**FERM domain containing kindlin 2 (Fermt2) in Rattus norvegicus**

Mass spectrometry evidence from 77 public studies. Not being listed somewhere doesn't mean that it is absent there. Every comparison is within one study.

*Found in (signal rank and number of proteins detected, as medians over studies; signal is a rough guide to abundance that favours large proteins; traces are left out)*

oligodendrocyte precursor cells; rank 330 of 3400 (1 study)
colon; rank 250 of 1800 (1 study)
spinal cord; rank 490 of 6700 (2 studies, 88 to 900)
glomerulus; rank 480 of 6200 (1 study)
right ventricle; rank 450 of 5300 (1 study)
cardiomyocyte-neuron co-culture; rank 310 of 2500 (1 study)
lung; rank 580 of 7600 (2 studies, 410 to 760)
left atrium; rank 520 of 5600 (1 study)
neurointermediate lobe of pituitary; rank 620 of 7400 (2 studies, 510 to 720)
left ventricle; rank 530 of 5400 (1 study)
right atrium; rank 580 of 5700 (1 study)
Sertoli cells; rank 540 of 4400 (1 study)
heart left ventricle; rank 560 of 3300 (4 studies, 280 to 1000)
primitive heart tube; rank 880 of 7100 (1 study)
ovary; rank 550 of 2400 (1 study)
cardiac fibroblasts; rank 610 of 2800 (1 study)
cardiomyocytes; rank 760 of 4000 (3 studies, 260 to 1100)
kidney tubules; rank 950 of 5900 (1 study)
medial prefrontal cortex; rank 840 of 4500 (1 study)
heart; rank 710 of 3200 (10 studies, middle half 500 to 850)
cochlea; rank 610 of 2000 (1 study)
bone marrow mesenchymal stromal cells; rank 1200 of 7300 (1 study)
biotube graft; rank 580 of 1600 (1 study)
trigeminal ganglion; rank 1000 of 4800 (1 study)
nucleus accumbens; rank 1300 of 5900 (2 studies, 610 to 2000)
frontal cortex; rank 1300 of 5800 (2 studies, 1000 to 1700)
heart primordium; rank 1500 of 7200 (1 study)
kidney; rank 1500 of 6200 (4 studies, 1300 to 1800)
astrocytes; rank 1300 of 3700 (1 study)
INS-1E cells; rank 2100 of 10000 (1 study)
R28 cells; rank 1400 of 4200 (1 study)
cerebellar white matter; rank 1600 of 4900 (1 study)
submandibular gland; rank 1500 of 4700 (1 study)
hippocampus; rank 1600 of 4600 (8 studies, middle half 1300 to 2300)
liver; rank 1400 of 3700 (7 studies, 870 to 1700)
medial amygdala; rank 1600 of 4500 (1 study)
prostate; rank 1600 of 3900 (1 study)
neocortex; rank 1500 of 3300 (1 study)
cultured neuronal cells; rank 2000 of 6300 (1 study)
cerebral cortex; rank 1700 of 3900 (1 study)
RCS cells; rank 1700 of 3400 (1 study)
brain; rank 1700 of 3300 (5 studies, 1200 to 2200)
cerebellum molecular layer; rank 2200 of 5100 (1 study)
atrial cardiomyocytes; rank 2000 of 4400 (1 study)
primary hepatocytes; rank 1400 of 2200 (1 study)
skeletal muscle; rank 1800 of 3400 (1 study)
PC12 cells; rank 2100 of 3600 (1 study)
thymus; rank 2200 of 3800 (1 study)
NR8383 cells; rank 2800 of 6000 (1 study)
cortical neurons; rank 2700 of 4700 (1 study)
spermatids; rank 2600 of 4200 (1 study)
testis; rank 3400 of 5600 (1 study)
spermatocytes; rank 3000 of 4300 (1 study)

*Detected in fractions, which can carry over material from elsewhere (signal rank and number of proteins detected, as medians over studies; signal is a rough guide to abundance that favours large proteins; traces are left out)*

INS-1E cells, cytoplasm; rank 1100 of 6800 (1 study)
L6 myoblasts, membranes; rank 1200 of 6200 (1 study)
hippocampus, synaptoneurosomes; rank 1100 of 3800 (1 study)
frontal cortex, synaptosomes; rank 1400 of 6700 (1 study)

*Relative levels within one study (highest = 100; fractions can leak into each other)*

lung 100, kidney 35, skeletal muscle 28, testis 13
microvascular fragment spheroids 100, tumor cell spheroids 54, angiotumoroids 42
fractions of INS-1E cells: cytoplasm 100, whole 35, membranes 5, nucleus 5

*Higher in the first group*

bile acid diet (1% w/w, 10 days) vs control diet [colonic epithelial cells isolated from male Wistar Munich rats]: 1.5× (n=5)
3 days of differentiation vs undifferentiated myoblasts [membrane-enriched fraction of rat L6 myoblast cell line differentiated into myotubes]: 1.5× (n=3)
7-day myotubes vs undifferentiated myoblasts [membrane-enriched fraction of rat L6 myoblast cell line differentiated into myotubes]: 1.4× (n=3)
cryoapplication spinal cord injury site vs intact (15 h) [spinal cord of adult Sprague-Dawley rats]: 1.5× (n=2)

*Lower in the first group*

angiotumoroid (tumor cells plus microvascular fragments) vs microvascular fragment spheroid [angiotumoroids of primary rat breast tumor cells co-cultured with adipose-derived microvascular fragments in low-attachment culture vs spheroids of rat adipose-derived microvascular fragments grown in low-attachment culture]: 2.4× (n=4)
TNBS-induced ulcerative colitis vs untreated control [colon tissue of rats]: 1.6× (n=3)

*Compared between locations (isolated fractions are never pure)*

cytoplasm vs total lysate [Rattus norvegicus INS-1E cells]: 2.2× higher (n=3)
membrane fraction vs total lysate [Rattus norvegicus INS-1E cells]: 8× lower (n=3)
nucleus vs total lysate [Rattus norvegicus INS-1E cells]: 7.4× lower (n=3)
tubules vs glomeruli, after ex vivo perifusion [Rattus norvegicus]: 2.4× lower (n=3)
lung vs kidney [Rattus norvegicus]: 2.6× higher (n=4)
right atrium vs right ventricle [heart tissue of rats]: 1.7× lower (n=3)
testis vs kidney [Rattus norvegicus]: 2.7× lower (n=4)